== Bacillus subtilis CdaA regulatory protein CdaR (cdaR) [O34659] ==

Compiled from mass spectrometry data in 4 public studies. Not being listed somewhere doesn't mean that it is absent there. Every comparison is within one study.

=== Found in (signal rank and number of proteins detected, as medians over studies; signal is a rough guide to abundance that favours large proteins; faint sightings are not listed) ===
- cultured cells	#760 of 1900 (2 studies, 530 to 990)
- pellicle biofilm	#1100 of 2500 (1 study)
- spores	#840 of 1300 (1 study)

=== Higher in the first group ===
- 30 min at 54 °C vs before heat shock, ymcA deletion [Bacillus subtilis cultures grown in LB medium at 37 °C]: 1.7-fold (n=3)
- 60 min at 54 °C vs before heat shock, ymcA deletion [Bacillus subtilis cultures grown in LB medium at 37 °C]: 1.7-fold (n=3)
- ymcA deletion vs wild type, late exponential phase [Bacillus subtilis 168 cells grown in LB]: 1.8-fold (n=4)
- 20 h vs 8 h of biofilm growth [pellicle biofilm of Bacillus subtilis NCIB 3610]: 1.7-fold (n=3)
- 32 h vs 8 h of biofilm growth [pellicle biofilm of Bacillus subtilis NCIB 3610]: 1.7-fold (n=3)